**Eukaryotic translation initiation factor 5A (Os12g0507200), Oryza sativa [A0A8J8YGI8]**

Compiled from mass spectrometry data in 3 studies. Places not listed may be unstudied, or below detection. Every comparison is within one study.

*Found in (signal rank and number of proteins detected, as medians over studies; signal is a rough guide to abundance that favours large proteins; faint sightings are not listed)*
* seed | rank 1500 of 6000 (1 study)
* leaf | rank 2800 of 9100 (2 studies, 1200 to 4500)
* seedling | rank 2600 of 4200 (1 study)